5568472 (ATP-dependent 6-phosphofructokinase) in Aedes aegypti

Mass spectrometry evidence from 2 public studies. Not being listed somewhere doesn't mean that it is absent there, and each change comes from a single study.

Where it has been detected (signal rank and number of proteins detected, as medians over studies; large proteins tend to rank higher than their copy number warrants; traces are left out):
embryo (Aedes aegypti with Wolbachia pipientis)	#390 of 1000 (1 study)
testis (Aedes aegypti with Wolbachia pipientis)	#680 of 2400 (1 study)
Aag-2 cells	#830 of 1400 (1 study)